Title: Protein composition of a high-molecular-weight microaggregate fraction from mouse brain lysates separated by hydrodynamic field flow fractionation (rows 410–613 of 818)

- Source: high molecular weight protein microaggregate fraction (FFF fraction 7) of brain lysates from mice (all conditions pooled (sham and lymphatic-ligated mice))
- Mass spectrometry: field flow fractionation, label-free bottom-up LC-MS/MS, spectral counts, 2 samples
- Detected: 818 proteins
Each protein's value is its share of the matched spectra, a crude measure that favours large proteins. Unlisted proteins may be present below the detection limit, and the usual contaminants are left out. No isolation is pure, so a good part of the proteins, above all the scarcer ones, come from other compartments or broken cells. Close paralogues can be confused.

Actin-related protein 2/3 complex subunit 3 (Arpc3): 0.048%, annotated in: cytoplasm and cytoskeleton; ADP-ribosylation factor 3 (Arf3): 0.048%, annotated in: Golgi and cytoplasm; Cysteine--tRNA ligase, cytoplasmic (Cars1): 0.047%, annotated in: cytoplasm; ATP synthase F(0) complex subunit e, mitochondrial (Atp5me): 0.047%, annotated in: mitochondrion; F-box only protein 2 (Fbxo2): 0.047%, annotated in: cytoplasm and microsome membrane; Nucleoprotein TPR (Tpr): 0.047%, annotated in: nucleus and nuclear pore complex; Obg-like ATPase 1 (Ola1): 0.047%, annotated in: cytoplasm and nucleus; Neurochondrin (Ncdn): 0.047%, annotated in: cytoplasm and cytosol; Parkinson disease protein 7 homolog (Park7): 0.047%, annotated in: cell membrane and cytoplasm; Cytochrome c, somatic (Cycs): 0.046%, annotated in: mitochondrion; Neuroplastin (Nptn): 0.046%, annotated in: cell membrane and postsynaptic density; Cell adhesion molecule 3 (Cadm3): 0.046%, annotated in: cell membrane and cell junction; cAMP-dependent protein kinase type II-beta regulatory subunit (Prkar2b): 0.046%, annotated in: cytoplasm and cell membrane; Clathrin interactor 1 (Clint1): 0.046%, annotated in: cytoplasm and perinuclear region; Nucleophosmin (Npm1): 0.046%; Neurexin-1 (Nrxn1): 0.046%, annotated in: presynaptic cell membrane; Cytochrome b-c1 complex subunit 6, mitochondrial (Uqcrh): 0.046%, annotated in: mitochondrion; Macrophage migration inhibitory factor (Mif): 0.046%, annotated in: secreted and cytoplasm.
Band 4.1-like protein 3 (Epb41l3): 0.045%; Eukaryotic translation initiation factor 4H (Eif4h): 0.045%, annotated in: cytoplasm and perinuclear region; D-aminoacyl-tRNA deacylase 1 (Dtd1): 0.045%, annotated in: nucleus and cytoplasm; Nucleosome assembly protein 1-like 4 (Nap1l4): 0.045%, annotated in: nucleus and cytoplasm; V-type proton ATPase subunit E 1 (Atp6v1e1): 0.045%, annotated in: apical cell membrane and cytoplasmic vesicle; Synaptic vesicle membrane protein VAT-1 homolog (Vat1): 0.044%, annotated in: cytoplasm and mitochondrion; Cytoplasmic dynein 1 intermediate chain 1 (Dync1i1): 0.044%, annotated in: cytoplasm and chromosome; Hypoxanthine-guanine phosphoribosyltransferase (Hprt1): 0.044%, annotated in: cytoplasm; Poly(rC)-binding protein 1 (Pcbp1): 0.044%, annotated in: nucleus and cytoplasm; Cytosolic non-specific dipeptidase (Cndp2): 0.044%, annotated in: cytoplasm; GrpE protein homolog 1, mitochondrial (Grpel1): 0.043%, annotated in: mitochondrion; Heat shock 70 kDa protein 1A (Hspa1a): 0.043%, annotated in: cytoplasm and nucleus; Ras-related protein Rab-1A (Rab1a/Rab1b): 0.043%, annotated in: Golgi and endoplasmic reticulum; Peptidyl-prolyl cis-trans isomerase D (Ppid): 0.043%, annotated in: cytoplasm and nucleus; Small ribosomal subunit protein uS2 (Rpsa): 0.043%, annotated in: cell membrane and cytoplasm; Ras GTPase-activating protein-binding protein 2 (G3bp2): 0.042%, annotated in: cytoplasm and stress granule; Ras-related protein Rap-1A (Rap1a): 0.042%; Gamma-aminobutyric acid receptor-associated protein-like 1 (Gabarapl1): 0.042%, annotated in: cytoplasmic vesicle and autophagosome.
AP-2 complex subunit alpha-2 (Ap2a2): 0.042%, annotated in: cell membrane and membrane; Neural cell adhesion molecule L1-like protein (Chl1): 0.042%, annotated in: cell membrane and secreted; Neuronal calcium sensor 1 (Ncs1): 0.042%, annotated in: Golgi and postsynaptic density; Glycogen synthase kinase-3 alpha (Gsk3a): 0.042%; Pyridoxal kinase (Pdxk): 0.042%, annotated in: cytoplasm and cytosol; Band 4.1-like protein 1 (Epb41l1): 0.042%; Peripheral plasma membrane protein CASK (Cask): 0.041%, annotated in: nucleus and cytoplasm; Signal-regulatory protein alpha (Sirpa): 0.041%; Protein phosphatase 1A (Ppm1a): 0.041%, annotated in: nucleus and cytoplasm; Cytochrome c1, heme protein, mitochondrial (Cyc1): 0.041%, annotated in: mitochondrion; Neuronal membrane glycoprotein M6-a (Gpm6a): 0.041%, annotated in: cell membrane and cell projection; Dual specificity calcium/calmodulin-dependent 3',5'-cyclic nucleotide phosphodiesterase 1B (Pde1b): 0.041%, annotated in: cytoplasm and cytosol; Rab-like protein 6 (Rabl6): 0.04%, annotated in: nucleus and cytoplasm; Cytochrome b5 heme-binding domain-containing protein (Pgrmc1): 0.04%; Endoplasmin (Hsp90b1): 0.04%, annotated in: endoplasmic reticulum and sarcoplasmic reticulum lumen; Cytochrome c oxidase subunit 4 isoform 1, mitochondrial (Cox4i1): 0.04%, annotated in: mitochondrion; Isocitrate dehydrogenase [NAD] subunit gamma 1, mitochondrial (Idh3g): 0.04%, annotated in: mitochondrion; Glutathione reductase (Gsr): 0.039%.
Cofilin-2 (Cfl2): 0.039%, annotated in: nucleus and cytoplasm; Neurofilament medium polypeptide (Nefm): 0.039%, annotated in: cytoplasm and cytoskeleton; Cytochrome b-c1 complex subunit Rieske, mitochondrial (Uqcrfs1): 0.039%, annotated in: mitochondrion; DnaJ homolog subfamily B member 2 (Dnajb2): 0.038%, annotated in: cytoplasm and nucleus; NADH dehydrogenase [ubiquinone] iron-sulfur protein 4, mitochondrial (Ndufs4): 0.038%, annotated in: mitochondrion; Reticulocalbin-2 (Rcn2): 0.038%, annotated in: endoplasmic reticulum; CD81 antigen (Cd81): 0.038%, annotated in: cell membrane and basolateral cell membrane; Coactosin-like protein (Cotl1): 0.038%, annotated in: cytoplasm and cytoskeleton; Serine/threonine-protein phosphatase 5 (Ppp5c): 0.037%, annotated in: nucleus and cytoplasm; Glutamine amidotransferase-like class 1 domain-containing protein 3, mitochondrial (Gatd3): 0.037%, annotated in: mitochondrion; Neurofilament light polypeptide (Nefl): 0.037%, annotated in: cell projection and axon; ATP-citrate synthase (Acly): 0.037%, annotated in: cytoplasm and cytosol; Succinate--CoA ligase [ADP-forming] subunit beta, mitochondrial (Sucla2): 0.037%, annotated in: mitochondrion; F-actin-capping protein subunit alpha-2 (Capza2): 0.036%; Probable ATP-dependent RNA helicase DDX6 (Ddx6): 0.036%, annotated in: cytoplasm and p-body; Calbindin (Calb1): 0.036%; Nucleobindin-1 (Nucb1): 0.036%, annotated in: Golgi and cytoplasm; Thioredoxin reductase 1, cytoplasmic (Txnrd1): 0.036%, annotated in: cytoplasm.
Delta-aminolevulinic acid dehydratase (Alad): 0.036%, annotated in: cytoplasm and cytosol; SERPINE1 mRNA-binding protein 1 (Serbp1): 0.036%, annotated in: cytoplasm and nucleus; Phosphoglycerate mutase (Pgam1): 0.036%; TOM1-like protein 2 (Tom1l2): 0.036%; Caprin-1 (Caprin1): 0.035%, annotated in: cytoplasm and cytoplasmic ribonucleoprotein granule; Glycerol-3-phosphate dehydrogenase [NAD(+)], cytoplasmic (Gpd1): 0.035%, annotated in: cytoplasm; Integrin-associated protein (Cd47): 0.035%; AP-1 complex subunit beta-1 (Ap1b1): 0.035%, annotated in: cytoplasmic vesicle and clathrin-coated vesicle membrane; Src substrate cortactin (Cttn): 0.035%, annotated in: cytoplasm and cytoskeleton; Septin-14 (Septin14): 0.035%, annotated in: cytoplasm and cytoskeleton; Thy-1 membrane glycoprotein (Thy1): 0.035%, annotated in: cell membrane; WD repeat-containing protein 54 (Wdr54): 0.035%, annotated in: vesicle and cytoplasm; Beta-soluble NSF attachment protein (Napb): 0.035%, annotated in: membrane; AP2-associated protein kinase 1 (Aak1): 0.034%, annotated in: cell membrane and membrane; Histone H1.2 (H1-2): 0.034%, annotated in: nucleus and chromosome; Synaptogyrin-3 (Syngr3): 0.034%, annotated in: cytoplasmic vesicle and secretory vesicle; Sepiapterin reductase (Spr): 0.034%, annotated in: cytoplasm; Synergin gamma (Synrg): 0.034%, annotated in: cytoplasm and cytosol.
Protein NipSnap homolog 3B (Nipsnap3b): 0.034%, annotated in: cytoplasm and cytosol; Crmp1 protein (Crmp1): 0.034%; Protein kinase C and casein kinase substrate in neurons protein 2 (Pacsin2): 0.034%, annotated in: cytoplasm and cytoskeleton; S-adenosylmethionine synthase isoform type-2 (Mat2a): 0.034%; Arf-GAP with GTPase, ANK repeat and PH domain-containing protein 3 (Agap3): 0.034%, annotated in: cytoplasm; Prefoldin subunit 5 (Pfdn5): 0.033%, annotated in: nucleus; Amyloid-beta A4 protein (App): 0.033%; Cytochrome b-c1 complex subunit 7 (Uqcrb): 0.033%, annotated in: mitochondrion; WD repeat-containing protein 48 (Wdr48): 0.033%, annotated in: nucleus and cytoplasm; Heat shock 70 kDa protein 12A (Hspa12a): 0.033%, annotated in: cytoplasm and nucleus; Inositol-3-phosphate synthase 1 (Isyna1): 0.033%, annotated in: cytoplasm; Protein dpy-30 homolog (Dpy30): 0.033%, annotated in: nucleus and Golgi; Large ribosomal subunit protein bL12m (Mrpl12): 0.033%, annotated in: mitochondrion; Eukaryotic translation initiation factor 5A-1 (Eif5a): 0.033%, annotated in: cytoplasm and nucleus; Synaptic vesicle glycoprotein 2A (Sv2a): 0.032%, annotated in: presynapse and cytoplasmic vesicle; Neuronal membrane glycoprotein M6-b (Gpm6b): 0.032%; ATP synthase F(0) complex subunit f, mitochondrial (Atp5mf): 0.032%, annotated in: mitochondrion; Predicted pseudogene 5478 (Gm5478): 0.032%.
Destrin (Dstn): 0.032%; Mitochondrial fission 1 protein (Fis1): 0.032%, annotated in: mitochondrion and peroxisome; 14-3-3 protein eta (Ywhah): 0.032%, annotated in: cytoplasm; Elongation factor Tu, mitochondrial (Tufm): 0.032%, annotated in: mitochondrion; Splicing factor 1 (Sf1): 0.032%, annotated in: nucleus; Protein phosphatase 1 regulatory subunit 7 (Ppp1r7): 0.032%, annotated in: nucleus; Endoplasmic reticulum resident protein 44 (Erp44): 0.031%, annotated in: endoplasmic reticulum; Oxaloacetate tautomerase Fahd2a, mitochondrial (Fahd2a): 0.031%, annotated in: mitochondrion; Succinate dehydrogenase [ubiquinone] iron-sulfur subunit, mitochondrial (Sdhb): 0.031%, annotated in: mitochondrion; ATP synthase peripheral stalk subunit b, mitochondrial (Atp5pb): 0.031%, annotated in: mitochondrion; Cytoskeletal beta-actin (Actb): 0.031%; Alpha-centractin (Actr1a): 0.031%, annotated in: cytoplasm and cytoskeleton; Acidic leucine-rich nuclear phosphoprotein 32 family member A (Anp32a): 0.031%, annotated in: nucleus and cytoplasm; Guanine nucleotide-binding protein G(I)/G(S)/G(O) subunit gamma-2 (Gng2): 0.03%, annotated in: cell membrane; Toll-interacting protein (Tollip): 0.03%, annotated in: cytoplasm and endosome; NADH dehydrogenase [ubiquinone] flavoprotein 2, mitochondrial (Ndufv2): 0.03%, annotated in: mitochondrion; IFN-response element binding factor 2 (Srsf2): 0.03%; Reticulon-3 (Rtn3): 0.03%, annotated in: endoplasmic reticulum and Golgi.
Transcriptional activator protein Pur-alpha (Pura): 0.03%, annotated in: nucleus; Small glutamine-rich tetratricopeptide repeat-containing protein alpha (Sgta): 0.03%, annotated in: cytoplasm and nucleus; Synaptosomal-associated protein 25 (Snap25): 0.029%, annotated in: cytoplasm and perinuclear region; Chitinase domain-containing protein 1 (Chid1): 0.029%, annotated in: secreted and lysosome; Isochorismatase domain-containing protein 2A (Isoc2a): 0.029%, annotated in: cytoplasm and nucleus; Ubiquitin-associated protein 2-like (Ubap2l): 0.029%, annotated in: nucleus and chromosome; Transgelin-3 (Tagln3): 0.029%; Clathrin light chain B (Cltb): 0.029%, annotated in: cytoplasmic vesicle membrane and membrane; Mitochondrial import inner membrane translocase subunit Tim13 (Timm13): 0.029%, annotated in: mitochondrion; Alpha-internexin (Ina): 0.029%; Heterogeneous nuclear ribonucleoprotein L (Hnrnpl): 0.029%, annotated in: nucleus and nucleoplasm; Prefoldin subunit 2 (Pfdn2): 0.029%, annotated in: nucleus and cytoplasm; ADP-ribosylation factor GTPase-activating protein 1 (Arfgap1): 0.029%, annotated in: cytoplasm and Golgi; Synapsin-3 (Syn3): 0.029%, annotated in: cytoplasmic vesicle and secretory vesicle; Isoleucine--tRNA ligase, mitochondrial (Iars2): 0.028%, annotated in: mitochondrion; Gamma-soluble NSF attachment protein (Napg): 0.028%, annotated in: membrane and Golgi; Protein arginine N-methyltransferase 1 (Prmt1): 0.028%, annotated in: nucleus and nucleoplasm; Glutathione S-transferase Mu 5 (Gstm5): 0.028%, annotated in: cytoplasm.
Protein lin-7 homolog A (Lin7a): 0.027%, annotated in: cell membrane and basolateral cell membrane; Mitochondrial glutamate carrier 1 (Slc25a22): 0.027%, annotated in: mitochondrion; Paralemmin-1 (Palm): 0.027%, annotated in: cell membrane and cell projection; Sorcin (Sri): 0.027%, annotated in: cytoplasm and sarcoplasmic reticulum membrane; DnaJ homolog subfamily C member 8 (Dnajc8): 0.027%, annotated in: nucleus; Casein kinase II subunit alpha (Csnk2a1): 0.027%, annotated in: nucleus; CDGSH iron-sulfur domain-containing protein 1 (Cisd1): 0.027%, annotated in: mitochondrion; Rab11 family-interacting protein 5 (Rab11fip5): 0.027%, annotated in: cytoplasm and recycling endosome membrane; Caytaxin (Atcay): 0.027%, annotated in: cell projection and axon; MAGUK p55 subfamily member 2 (Mpp2): 0.026%, annotated in: cell projection and dendrite; Cell division control protein 42 homolog (Cdc42): 0.026%, annotated in: cell membrane and midbody; Poly(rC) binding protein 2 (Pcbp2): 0.026%; Heat shock-related 70 kDa protein 2 (Hspa2): 0.026%, annotated in: cytoplasm and cytoskeleton; Serine/threonine-protein phosphatase 2A catalytic subunit alpha isoform (Ppp2ca): 0.026%, annotated in: cytoplasm and nucleus; Electron transfer flavoprotein subunit beta (Etfb): 0.026%, annotated in: mitochondrion; Large ribosomal subunit protein P1 (Rplp1): 0.025%; Transcription factor BTF3 homolog 4 (Btf3l4): 0.025%; Neurofascin (Nfasc): 0.025%, annotated in: cell membrane.
NAD kinase 2, mitochondrial (Nadk2): 0.025%, annotated in: mitochondrion; Beta-galactosidase (Glb1): 0.025%, annotated in: lysosome; Tyrosine--tRNA ligase, cytoplasmic (Yars1): 0.025%, annotated in: cytoplasm and nucleus; Bifunctional purine biosynthesis protein ATIC (Atic): 0.025%, annotated in: cytoplasm and cytosol; Vesicle-associated membrane protein-associated protein B (Vapb): 0.025%, annotated in: endoplasmic reticulum; Microtubule-associated protein RP/EB family member 3 (Mapre3): 0.024%, annotated in: cytoplasm and cytoskeleton; Myelin-oligodendrocyte glycoprotein (Mog): 0.024%, annotated in: membrane; Dynein light chain roadblock-type 1 (Dynlrb1): 0.024%, annotated in: cytoplasm and cytoskeleton; Synaptophysin (Syp): 0.024%, annotated in: cytoplasmic vesicle and secretory vesicle; Acid ceramidase (Asah1): 0.024%, annotated in: lysosome and secreted; Tnik protein (Tnik): 0.023%; Sec24-related gene family, member C (S. cerevisiae) (Sec24c): 0.023%; KxDL motif-containing protein 1 (Kxd1): 0.023%; Syntaxin-1A (Stx1a): 0.023%, annotated in: cytoplasmic vesicle and secretory vesicle; Polyribonucleotide nucleotidyltransferase 1, mitochondrial (Pnpt1): 0.023%, annotated in: cytoplasm and mitochondrion; Sideroflexin-3 (Sfxn3): 0.023%, annotated in: mitochondrion; Catenin beta-1 (Ctnnb1): 0.023%, annotated in: cytoplasm and nucleus; Creatine kinase M-type (Ckm): 0.023%, annotated in: cytoplasm.
AHNAK nucleoprotein (desmoyokin) (Ahnak): 0.023%; Heterogeneous nuclear ribonucleoprotein A1 (Hnrnpa1): 0.023%, annotated in: nucleus and cytoplasm; Fibroblast growth factor 1 (Fgf1): 0.023%, annotated in: secreted and cytoplasm; Basigin (Bsg): 0.023%, annotated in: cell membrane and photoreceptor inner segment; Neural cell adhesion molecule L1 (L1cam): 0.023%; Hydroxyacyl-coenzyme A dehydrogenase, mitochondrial (Hadh): 0.023%, annotated in: mitochondrion and nucleus; Tyrosine-protein phosphatase non-receptor type 11 (Ptpn11): 0.023%, annotated in: cytoplasm; Carbonic anhydrase 2 (Ca2): 0.023%, annotated in: cytoplasm and cell membrane; Actin-related protein 2/3 complex subunit 5-like protein (Arpc5l): 0.022%, annotated in: cytoplasm and cytoskeleton; 4-trimethylaminobutyraldehyde dehydrogenase (Aldh9a1): 0.022%, annotated in: cytoplasm and cytosol; Neurogranin (Nrgn): 0.022%, annotated in: cytoplasm and synapse; RNA-binding protein EWS (Ewsr1): 0.022%, annotated in: nucleus and cytoplasm; Phytanoyl-CoA hydroxylase-interacting protein-like (Phyhipl): 0.022%; Non-selective voltage-gated ion channel VDAC2 (Vdac2): 0.022%, annotated in: mitochondrion and membrane; Ankyrin-1 (Ank1): 0.022%, annotated in: cytoplasm and cytoskeleton; Cold shock domain-containing protein E1 (Csde1): 0.022%, annotated in: cytoplasm and stress granule; Glycerol-3-phosphate phosphatase (Pgp): 0.022%; Glutaredoxin-1 (Glrx): 0.022%, annotated in: cytoplasm.
Eukaryotic translation initiation factor 3 subunit J-A (Eif3j1/Eif3j2): 0.021%, annotated in: cytoplasm; Phosphoglucomutase 2 (Pgm1): 0.021%; ATP-dependent 6-phosphofructokinase, muscle type (Pfkm): 0.021%, annotated in: cytoplasm and cell projection; Serine/threonine-protein phosphatase 2B catalytic subunit beta isoform (Ppp3cb): 0.021%, annotated in: cytoplasm; Heterogeneous nuclear ribonucleoprotein A/B (Hnrnpab): 0.021%, annotated in: nucleus and cytoplasm; E3 SUMO-protein ligase RanBP2 (Ranbp2): 0.02%, annotated in: nucleus and nuclear pore complex.